AIM36 (Altered inheritance of mitochondria protein 36, mitochondrial), Saccharomyces cerevisiae

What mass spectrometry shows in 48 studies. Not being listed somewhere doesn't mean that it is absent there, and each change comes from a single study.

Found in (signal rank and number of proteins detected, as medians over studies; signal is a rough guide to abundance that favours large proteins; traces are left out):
* cultured cells | #1900 of 3800 (35 studies, middle half 1500 to 2200)
* colonies | #1500 of 2500 (1 study)
* meiotic cells | #1800 of 2600 (1 study)

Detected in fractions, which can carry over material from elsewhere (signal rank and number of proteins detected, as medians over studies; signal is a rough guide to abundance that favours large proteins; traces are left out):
* cultured cells, mitochondria | #490 of 2700 (6 studies, 310 to 840)
* cultured cells, nucleus | #900 of 3300 (1 study)
* cultured cells, 3,000 g pellet | #1200 of 3900 (1 study)

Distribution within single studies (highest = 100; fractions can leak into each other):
* fractions of cultured cells: 3,000 g pellet 100, 1,000 g pellet 82, 6,000 g pellet 29

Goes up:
* rpn4 deletion vs wild type, both untreated, in wild-type Saccharomyces cerevisiae cells grown in SCD medium: 1.6x (n=4)
* ethanol vs glucose as carbon source, wild type, in Saccharomyces cerevisiae cells: 2.1x (n=4)
* oleate vs glucose as carbon source, in whole cells of Saccharomyces cerevisiae strain BY4741: 1.8x (n=4)

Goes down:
* 2 h recovery vs YPE growth, wild type, in Saccharomyces cerevisiae cells: 1.6x (n=3)

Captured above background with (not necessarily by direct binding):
* GFP-Mrp17 pull-down vs GFP alone, in anti-GFP pull-downs from Saccharomyces cerevisiae cells expressing GFP, induced with galactose for 5 h: 3.1x (n=4)
* Pwp2-GFP pull-down vs GFP alone, both with empty vector, in GFP-Trap pull-downs from baker's yeast cells: quantified only in Pwp2 ev (n=4)
* Pwp2-GFP pull-down vs GFP alone, both with b2-DHFR clogger induced, in GFP-Trap pull-downs from baker's yeast cells: quantified only in Pwp2 clogger (n=4)
* Psd1-His vs untagged wild type, in Psd1-His containing complexes from mitochondria of Saccharomyces cerevisiae: 8.4x (n=4)
* Aim11-HA pull-down vs empty vector, in anti-HA immunoprecipitates from isolated mitochondria of Saccharomyces cerevisiae: quantified only in Aim11-HA (n=2)

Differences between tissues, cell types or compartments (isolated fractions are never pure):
* Elo3-isolated ER membranes vs whole cell lysate, in Saccharomyces cerevisiae cells expressing Elo3 bait grown in SCD complete medium: 3x higher (n=3)
* Rtn1-isolated ER membranes vs whole cell lysate, in Saccharomyces cerevisiae cells expressing Rtn1 bait grown in SCD complete medium: 2.9x higher (n=3)